== Predicted protein (F2CW75), Hordeum vulgare ==

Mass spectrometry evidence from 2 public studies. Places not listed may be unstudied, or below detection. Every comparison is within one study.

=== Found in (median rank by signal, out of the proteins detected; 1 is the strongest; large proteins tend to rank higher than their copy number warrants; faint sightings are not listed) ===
- root — rank 310 of 1900 (1 study)
- shoot — rank 440 of 1800 (1 study)
- root tip — rank 1500 of 3900 (1 study)

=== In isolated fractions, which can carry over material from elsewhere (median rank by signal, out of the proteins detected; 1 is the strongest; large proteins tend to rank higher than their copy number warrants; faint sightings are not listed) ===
- root tip, chromosome-depleted fraction — rank 1100 of 4200 (1 study)